## Bos taurus DNAJC2 – DnaJ homolog subfamily C member 2

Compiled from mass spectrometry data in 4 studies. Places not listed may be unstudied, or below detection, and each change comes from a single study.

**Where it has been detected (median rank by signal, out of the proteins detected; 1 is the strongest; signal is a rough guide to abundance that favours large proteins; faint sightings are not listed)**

• myoblasts [no. 1700 of 4800 (1 study)]
• MDBK cells (Bos taurus with Caprine alphaherpesvirus 1) [no. 1600 of 3100 (1 study)]
• MDBK cells [no. 1600 of 3100 (1 study)]
• testis [no. 2200 of 4400 (1 study)]
• granulosa cells [no. 2300 of 4100 (1 study)]